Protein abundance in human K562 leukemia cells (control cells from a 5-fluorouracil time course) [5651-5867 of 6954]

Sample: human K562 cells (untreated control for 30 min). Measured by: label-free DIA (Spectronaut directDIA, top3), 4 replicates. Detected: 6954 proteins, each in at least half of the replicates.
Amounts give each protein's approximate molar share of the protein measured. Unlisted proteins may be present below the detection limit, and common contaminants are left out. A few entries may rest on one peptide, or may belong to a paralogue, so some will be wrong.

5651. N-alpha-acetyltransferase 38, NatC auxiliary subunit (NAA38) [Q9BRA0] [5.4 ppm]
5652. Progesterone-induced-blocking factor 1 (PIBF1) [Q8WXW3] [5.4 ppm]
5653. GDP-Man:Man(3)GlcNAc(2)-PP-Dol alpha-1,2-mannosyltransferase (ALG11) [Q2TAA5] [5.4 ppm]
5654. Epididymis-specific alpha-mannosidase (MAN2B2) [Q9Y2E5] [5.4 ppm]
5655. Myotubularin-related protein 12 (MTMR12) [Q9C0I1] [5.4 ppm]
5656. Exostosin-2 (EXT2) [Q93063] [5.4 ppm]
5657. Aryl hydrocarbon receptor nuclear translocator (ARNT) [P27540] [5.4 ppm]
5658. TNFAIP3-interacting protein 1 (TNIP1) [Q15025] [5.4 ppm]
5659. Kinesin-like protein KIF13A (KIF13A) [Q9H1H9] [5.4 ppm]
5660. Putative endoplasmin-like protein (HSP90B2P) [Q58FF3] [5.4 ppm]
5661. Tyrosine-protein phosphatase non-receptor type 9 (PTPN9) [P43378] [5.3 ppm]
5662. Surfeit locus protein 2 (SURF2) [Q15527] [5.3 ppm]
5663. PAX-interacting protein 1 (PAXIP1) [Q6ZW49] [5.3 ppm]
5664. Zinc transporter ZIP11 (SLC39A11) [Q8N1S5] [5.3 ppm]
5665. Sodium- and chloride-dependent creatine transporter 1 (SLC6A8) [P48029] [5.3 ppm]
5666. 2-hydroxyacylsphingosine 1-beta-galactosyltransferase (UGT8) [Q16880] [5.3 ppm]
5667. Glucosaminyl-phosphatidylinositol-acyltransferase PIGW (PIGW) [Q7Z7B1] [5.3 ppm]
5668. Poliovirus receptor (PVR) [P15151] [5.3 ppm]
5669. Diphthine--ammonia ligase (DPH6) [Q7L8W6] [5.3 ppm]
5670. Up-regulator of cell proliferation (URGCP) [Q8TCY9] [5.3 ppm]
5671. Protein FAM78A (FAM78A) [Q5JUQ0] [5.3 ppm]
5672. SLAM family member 5 (CD84) [Q9UIB8] [5.3 ppm]
5673. Glycerol kinase (GK) [P32189] [5.3 ppm]
5674. CDK5 regulatory subunit-associated protein 2 (CDK5RAP2) [Q96SN8] [5.3 ppm]
5675. Mevalonate kinase (MVK) [Q03426] [5.3 ppm]
5676. Inverted formin-2 (INF2) [Q27J81] [5.3 ppm]
5677. Podocalyxin-like protein 2 (PODXL2) [Q9NZ53] [5.3 ppm]
5678. Natural resistance-associated macrophage protein 2 (SLC11A2) [P49281] [5.3 ppm]
5679. Tetraspanin-4 (TSPAN4) [O14817] [5.3 ppm]
5680. Group XIIA secretory phospholipase A2 (PLA2G12A) [Q9BZM1] [5.2 ppm]
5681. Histone deacetylase 7 (HDAC7) [Q8WUI4] [5.2 ppm]
5682. F-box only protein 28 (FBXO28) [Q9NVF7] [5.2 ppm]
5683. Dynein axonemal light chain 1 (DNAL1) [Q4LDG9] [5.2 ppm]
5684. Nuclear receptor-binding factor 2 (NRBF2) [Q96F24] [5.2 ppm]
5685. Hyccin (HYCC1) [Q9BYI3] [5.2 ppm]
5686. Actin-related protein 2/3 complex subunit 1A (ARPC1A) [Q92747] [5.2 ppm]
5687. Carboxylesterase 3 (CES3) [Q6UWW8] [5.2 ppm]
5688. Glucose-induced degradation protein 4 homolog (GID4) [Q8IVV7] [5.2 ppm]
5689. Protein N-lysine methyltransferase METTL21A (METTL21A) [Q8WXB1] [5.2 ppm]
5690. KN motif and ankyrin repeat domain-containing protein 2 (KANK2) [Q63ZY3] [5.2 ppm]
5691. Riboflavin kinase (RFK) [Q969G6] [5.2 ppm]
5692. Cell cycle checkpoint control protein RAD9A (RAD9A) [Q99638] [5.2 ppm]
5693. Transmembrane protein 127 (TMEM127) [O75204] [5.2 ppm]
5694. Ankyrin-2 (ANK2) [Q01484] [5.2 ppm]
5695. DnaJ homolog subfamily C member 30, mitochondrial (DNAJC30) [Q96LL9] [5.2 ppm]
5696. KAT8 regulatory NSL complex subunit 3 (KANSL3) [Q9P2N6] [5.2 ppm]
5697. Cytochrome b-245 chaperone 1 (CYBC1) [Q9BQA9] [5.2 ppm]
5698. Beta-1,4-galactosyltransferase 3 (B4GALT3) [O60512] [5.2 ppm]
5699. Catenin beta-1 (CTNNB1) [P35222] [5.2 ppm]
5700. Nuclear protein AMMECR1 (AMMECR1) [Q9Y4X0] [5.2 ppm]
5701. Serine/threonine-protein kinase 25 (STK25) [O00506] [5.2 ppm]
5702. Protein TASOR 2 (TASOR2) [Q5VWN6] [5.2 ppm]
5703. Threonine--tRNA ligase 2, cytoplasmic (TARS3) [A2RTX5] [5.1 ppm]
5704. T-complex protein 11-like protein 1 (TCP11L1) [Q9NUJ3] [5.1 ppm]
5705. Lysine-specific demethylase 5B (KDM5B) [Q9UGL1] [5.1 ppm]
5706. Selenoprotein K (SELENOK) [Q9Y6D0] [5.1 ppm]
5707. Ribosome quality control complex subunit TCF25 (TCF25) [Q9BQ70] [5.1 ppm]
5708. Calmodulin-lysine N-methyltransferase (CAMKMT) [Q7Z624] [5.1 ppm]
5709. 18S rRNA aminocarboxypropyltransferase (TSR3) [Q9UJK0] [5.1 ppm]
5710. Bis(monoacylglycero)phosphate synthase CLN5 (CLN5) [O75503] [5.1 ppm]
5711. Zinc finger CCCH domain-containing protein 8 (ZC3H8) [Q8N5P1] [5.1 ppm]
5712. Serine/threonine-protein kinase LATS1 (LATS1) [O95835] [5.1 ppm]
5713. Large ribosomal subunit protein mL51 (MRPL51) [Q4U2R6] [5.1 ppm]
5714. Polypeptide N-acetylgalactosaminyltransferase 6 (GALNT6) [Q8NCL4] [5.1 ppm]
5715. Coagulation factor IX (F9) [P00740] [5.1 ppm]
5716. Echinoderm microtubule-associated protein-like 1 (EML1) [O00423] [5.1 ppm]
5717. N-acetylneuraminate lyase (NPL) [Q9BXD5] [5.1 ppm]
5718. Tyrosine-protein kinase Tec (TEC) [P42680] [5.1 ppm]
5719. B-cell receptor-associated protein 29 (BCAP29) [Q9UHQ4] [5.1 ppm]
5720. Diacylglycerol kinase alpha (DGKA) [P23743] [5.1 ppm]
5721. Glycophorin-A (GYPA) [P02724] [5.1 ppm]
5722. AP-4 complex subunit beta-1 (AP4B1) [Q9Y6B7] [5.1 ppm]
5723. Nascent polypeptide-associated complex subunit alpha-2 (NACA2) [Q9H009] [5.1 ppm]
5724. Mitogen-activated protein kinase kinase kinase kinase 5 (MAP4K5) [Q9Y4K4] [5.1 ppm]
5725. Protein-L-histidine N-pros-methyltransferase (METTL9) [Q9H1A3] [5.1 ppm]
5726. Poly(A) polymerase gamma (PAPOLG) [Q9BWT3] [5.1 ppm]
5727. Inositol 1,4,5-trisphosphate-gated calcium channel ITPR1 (ITPR1) [Q14643] [5 ppm]
5728. Ribonucleoprotein PTB-binding 2 (RAVER2) [Q9HCJ3] [5 ppm]
5729. MOB kinase activator 3B (MOB3B) [Q86TA1] [5 ppm]
5730. Cytoplasmic polyadenylation element-binding protein 3 (CPEB3) [Q8NE35] [5 ppm]
5731. Neutral amino acid transporter 9 (SLC38A9) [Q8NBW4] [5 ppm]
5732. Fanconi anemia group A protein (FANCA) [O15360] [5 ppm]
5733. Beta-galactosidase-1-like protein 2 (GLB1L2) [Q8IW92] [5 ppm]
5734. Roquin-1 (RC3H1) [Q5TC82] [5 ppm]
5735. Beta-1,3-galactosyltransferase 6 (B3GALT6) [Q96L58] [5 ppm]
5736. Small integral membrane protein 12 (SMIM12) [Q96EX1] [5 ppm]
5737. Gamma-synuclein (SNCG) [O76070] [5 ppm]
5738. CUE domain-containing protein 2 (CUEDC2) [Q9H467] [5 ppm]
5739. ADP-ribosylation factor-like protein 5B (ARL5B) [Q96KC2] [5 ppm]
5740. N-acetylglucosamine-1-phosphodiester alpha-N-acetylglucosaminidase (NAGPA) [Q9UK23] [5 ppm]
5741. Ras-related protein Rab-28 (RAB28) [P51157] [5 ppm]
5742. Protein BANP (BANP) [Q8N9N5] [5 ppm]
5743. BRCA1-A complex subunit Abraxas 1 (ABRAXAS1) [Q6UWZ7] [5 ppm]
5744. NGFI-A-binding protein 1 (NAB1) [Q13506] [5 ppm]
5745. Transcriptional repressor NF-X1 (NFX1) [Q12986] [5 ppm]
5746. 15-hydroxyprostaglandin dehydrogenase [NAD(+)] (HPGD) [P15428] [5 ppm]
5747. Divergent protein kinase domain 1C (DIPK1C) [Q0P6D2] [5 ppm]
5748. Ceramide synthase 5 (CERS5) [Q8N5B7] [4.9 ppm]
5749. Dynein axonemal intermediate chain 7 (DNAI7) [Q6TDU7] [4.9 ppm]
5750. Voltage-gated delayed rectifier potassium channel KCNH1 (KCNH1) [O95259] [4.9 ppm]
5751. Meiosis-specific nuclear structural protein 1 (MNS1) [Q8NEH6] [4.9 ppm]
5752. Transcription factor JunD (JUND) [P17535] [4.9 ppm]
5753. Protein lin-54 homolog (LIN54) [Q6MZP7] [4.9 ppm]
5754. Centrosomal protein 43 (CEP43) [O95684] [4.9 ppm]
5755. Charged multivesicular body protein 4c (CHMP4C) [Q96CF2] [4.9 ppm]
5756. tRNA pseudouridine synthase Pus10 (PUS10) [Q3MIT2] [4.9 ppm]
5757. Mediator of RNA polymerase II transcription subunit 6 (MED6) [O75586] [4.9 ppm]
5758. Uncharacterized protein C3orf38 (C3orf38) [Q5JPI3] [4.9 ppm]
5759. Transmembrane protein 101 (TMEM101) [Q96IK0] [4.9 ppm]
5760. Scavenger receptor cysteine-rich domain-containing protein DMBT1 (DMBT1) [Q9UGM3] [4.9 ppm]
5761. Zinc finger protein 131 (ZNF131) [P52739] [4.9 ppm]
5762. Serine/threonine-protein kinase LMTK2 (LMTK2) [Q8IWU2] [4.9 ppm]
5763. PAN2-PAN3 deadenylation complex catalytic subunit PAN2 (PAN2) [Q504Q3] [4.9 ppm]
5764. E3 SUMO-protein ligase KIAA1586 (KIAA1586) [Q9HCI6] [4.9 ppm]
5765. N-acetylglucosamine-1-phosphotransferase subunit gamma (GNPTG) [Q9UJJ9] [4.9 ppm]
5766. Myosin light chain 3 (MYL3) [P08590] [4.9 ppm]
5767. Serine/threonine-protein kinase ATR (ATR) [Q13535] [4.9 ppm]
5768. Transcription initiation protein SPT3 homolog (SUPT3H) [O75486] [4.9 ppm]
5769. Mitogen-activated protein kinase kinase kinase 1 (MAP3K1) [Q13233] [4.9 ppm]
5770. Echinoderm microtubule-associated protein-like 6 (EML6) [Q6ZMW3] [4.9 ppm]
5771. BTB/POZ domain-containing protein KCTD5 (KCTD5) [Q9NXV2] [4.9 ppm]
5772. Triple functional domain protein (TRIO) [O75962] [4.9 ppm]
5773. Nucleoredoxin (NXN) [Q6DKJ4] [4.8 ppm]
5774. Tyrosine-protein phosphatase non-receptor type 18 (PTPN18) [Q99952] [4.8 ppm]
5775. Mucin-1 (MUC1) [P15941] [4.8 ppm]
5776. MAPK-interacting and spindle-stabilizing protein-like (MAPK1IP1L) [Q8NDC0] [4.8 ppm]
5777. Mitogen-activated protein kinase kinase kinase 7 (MAP3K7) [O43318] [4.8 ppm]
5778. HAUS augmin-like complex subunit 2 (HAUS2) [Q9NVX0] [4.8 ppm]
5779. Sodium-coupled neutral amino acid symporter 1 (SLC38A1) [Q9H2H9] [4.8 ppm]
5780. Zinc finger HIT domain-containing protein 3 (ZNHIT3) [Q15649] [4.8 ppm]
5781. PDZ domain-containing protein 8 (PDZD8) [Q8NEN9] [4.8 ppm]
5782. Nucleotide triphosphate diphosphatase NUDT15 (NUDT15) [Q9NV35] [4.8 ppm]
5783. Trafficking protein particle complex subunit 10 (TRAPPC10) [P48553] [4.8 ppm]
5784. Mothers against decapentaplegic homolog 5 (SMAD5) [Q99717] [4.8 ppm]
5785. Nocturnin (NOCT) [Q9UK39] [4.8 ppm]
5786. E3 ubiquitin-protein ligase RNF14 (RNF14) [Q9UBS8] [4.8 ppm]
5787. Calmodulin-regulated spectrin-associated protein 1 (CAMSAP1) [Q5T5Y3] [4.8 ppm]
5788. Protein FAM177A1 (FAM177A1) [Q8N128] [4.8 ppm]
5789. Integrator complex subunit 6 (INTS6) [Q9UL03] [4.8 ppm]
5790. Tripartite motif-containing protein 59 (TRIM59) [Q8IWR1] [4.8 ppm]
5791. Protein SPT2 homolog (SPTY2D1) [Q68D10] [4.8 ppm]
5792. ATP-binding cassette sub-family C member 3 (ABCC3) [O15438] [4.8 ppm]
5793. OTU domain-containing protein 5 (OTUD5) [Q96G74] [4.8 ppm]
5794. Mechanosensitive cation channel TMEM63A (TMEM63A) [O94886] [4.8 ppm]
5795. Transcriptional adapter 1 (TADA1) [Q96BN2] [4.8 ppm]
5796. Dehydrogenase/reductase SDR family member 2, mitochondrial (DHRS2) [Q13268] [4.8 ppm]
5797. ICOS ligand (ICOSLG) [O75144] [4.7 ppm]
5798. Transcription factor IIIB 90 kDa subunit (BRF1) [Q92994] [4.7 ppm]
5799. Histone-lysine N-methyltransferase 2B (KMT2B) [Q9UMN6] [4.7 ppm]
5800. Zinc finger FYVE domain-containing protein 21 (ZFYVE21) [Q9BQ24] [4.7 ppm]
5801. Microphthalmia-associated transcription factor (MITF) [O75030] [4.7 ppm]
5802. Ras-related protein Rab-3A (RAB3A) [P20336] [4.7 ppm]
5803. Protein XRP2 (RP2) [O75695] [4.7 ppm]
5804. Serine-rich coiled-coil domain-containing protein 1 (CCSER1) [Q9C0I3] [4.7 ppm]
5805. Probable helicase senataxin (SETX) [Q7Z333] [4.7 ppm]
5806. Proline-rich protein 12 (PRR12) [Q9ULL5] [4.7 ppm]
5807. Peroxisomal targeting signal 2 receptor (PEX7) [O00628] [4.7 ppm]
5808. TIMELESS-interacting protein (TIPIN) [Q9BVW5] [4.7 ppm]
5809. Keratinocyte-associated transmembrane protein 2 (KCT2) [Q8NC54] [4.7 ppm]
5810. CMP-N-acetylneuraminate-beta-galactosamide-alpha-2,3-sialyltransferase 2 (ST3GAL2) [Q16842] [4.7 ppm]
5811. Lymphoid enhancer-binding factor 1 (LEF1) [Q9UJU2] [4.7 ppm]
5812. Protein FAM234A (FAM234A) [Q9H0X4] [4.7 ppm]
5813. AP2-associated protein kinase 1 (AAK1) [Q2M2I8] [4.6 ppm]
5814. Tudor and KH domain-containing protein (TDRKH) [Q9Y2W6] [4.6 ppm]
5815. Leucine-rich repeat protein SHOC-2 (SHOC2) [Q9UQ13] [4.6 ppm]
5816. Cyclic AMP-dependent transcription factor ATF-2 (ATF2) [P15336] [4.6 ppm]
5817. Protein O-mannose kinase (POMK) [Q9H5K3] [4.6 ppm]
5818. EGF domain-specific O-linked N-acetylglucosamine transferase (EOGT) [Q5NDL2] [4.6 ppm]
5819. B-cell CLL/lymphoma 9-like protein (BCL9L) [Q86UU0] [4.6 ppm]
5820. N-alpha-acetyltransferase 16, NatA auxiliary subunit (NAA16) [Q6N069] [4.6 ppm]
5821. Kelch-like protein 11 (KLHL11) [Q9NVR0] [4.6 ppm]
5822. Myocardin-related transcription factor A (MRTFA) [Q969V6] [4.6 ppm]
5823. Zinc finger Y-chromosomal protein (ZFY/ZFX) [P08048] [4.6 ppm]
5824. Coordinator of PRMT5 and differentiation stimulator (COPRS) [Q9NQ92] [4.6 ppm]
5825. Spermatogenesis-associated serine-rich protein 2 (SPATS2) [Q86XZ4] [4.6 ppm]
5826. Uncharacterized protein FLJ45252 (Q6ZSR9) [4.6 ppm]
5827. Cytochrome b-245 light chain (CYBA) [P13498] [4.6 ppm]
5828. Breast cancer type 1 susceptibility protein (BRCA1) [P38398] [4.6 ppm]
5829. Centromere protein N (CENPN) [Q96H22] [4.6 ppm]
5830. Methyl-CpG-binding domain protein 1 (MBD1) [Q9UIS9] [4.6 ppm]
5831. Testis-expressed protein 2 (TEX2) [Q8IWB9] [4.6 ppm]
5832. Sperm surface protein Sp17 (SPA17) [Q15506] [4.6 ppm]
5833. Phospholipid scramblase 1 (PLSCR1) [O15162] [4.6 ppm]
5834. RCC1 domain-containing protein 1 (RCCD1) [A6NED2] [4.6 ppm]
5835. Zinc finger protein 285 (ZNF285) [Q96NJ3] [4.5 ppm]
5836. Nuclear receptor subfamily 2 group F member 6 (NR2F6) [P10588] [4.5 ppm]
5837. Protein phosphatase 1E (PPM1E) [Q8WY54] [4.5 ppm]
5838. Guided entry of tail-anchored proteins factor CAMLG (CAMLG) [P49069] [4.5 ppm]
5839. Proline/serine-rich coiled-coil protein 1 (PSRC1) [Q6PGN9] [4.5 ppm]
5840. Protein kintoun (DNAAF2) [Q9NVR5] [4.5 ppm]
5841. Breast cancer metastasis-suppressor 1 (BRMS1) [Q9HCU9] [4.5 ppm]
5842. Phosphatidylinositol-3,5-bisphosphate 3-phosphatase MTMR3 (MTMR3) [Q13615] [4.5 ppm]
5843. Patatin-like phospholipase domain-containing protein 4 (PNPLA4) [P41247] [4.5 ppm]
5844. Calpain-15 (CAPN15) [O75808] [4.5 ppm]
5845. Kelch-like protein 26 (KLHL26) [Q53HC5] [4.5 ppm]
5846. PPP2R1A-PPP2R2A-interacting phosphatase regulator 1 (PABIR1) [Q96E09] [4.5 ppm]
5847. Anaphase-promoting complex subunit 15 (ANAPC15) [P60006] [4.5 ppm]
5848. Acid sphingomyelinase-like phosphodiesterase 3b (SMPDL3B) [Q92485] [4.5 ppm]
5849. Transmembrane protein 106C (TMEM106C) [Q9BVX2] [4.5 ppm]
5850. ETS domain-containing transcription factor ERF (ERF) [P50548] [4.5 ppm]
5851. Guanine nucleotide exchange factor C9orf72 (C9orf72) [Q96LT7] [4.5 ppm]
5852. Shiftless antiviral inhibitor of ribosomal frameshifting protein (SHFL) [Q9NUL5] [4.5 ppm]
5853. Tumor protein p63-regulated gene 1-like protein (TPRG1L) [Q5T0D9] [4.5 ppm]
5854. Pre-mRNA-splicing factor SLU7 (SLU7) [O95391] [4.5 ppm]
5855. Annexin A3 (ANXA3) [P12429] [4.4 ppm]
5856. Golgi membrane protein 1 (GOLM1) [Q8NBJ4] [4.4 ppm]
5857. PI-PLC X domain-containing protein 1 (PLCXD1) [Q9NUJ7] [4.4 ppm]
5858. E2F-associated phosphoprotein (EAPP) [Q56P03] [4.4 ppm]
5859. SH3 domain-binding protein 5-like (SH3BP5L) [Q7L8J4] [4.4 ppm]
5860. Rab GTPase-binding effector protein 2 (RABEP2) [Q9H5N1] [4.4 ppm]
5861. Epsin-2 (EPN2) [O95208] [4.4 ppm]
5862. Acylphosphatase-2 (ACYP2) [P14621] [4.4 ppm]
5863. Zinc finger protein Rlf (RLF) [Q13129] [4.4 ppm]
5864. Serine incorporator 1 (SERINC1) [Q9NRX5] [4.4 ppm]
5865. Mitogen-activated protein kinase kinase kinase 2 (MAP3K2) [Q9Y2U5] [4.4 ppm]
5866. MAX gene-associated protein (MGA) [Q8IWI9] [4.4 ppm]
5867. DNA-binding protein inhibitor ID-1 (ID1) [P41134] [4.4 ppm]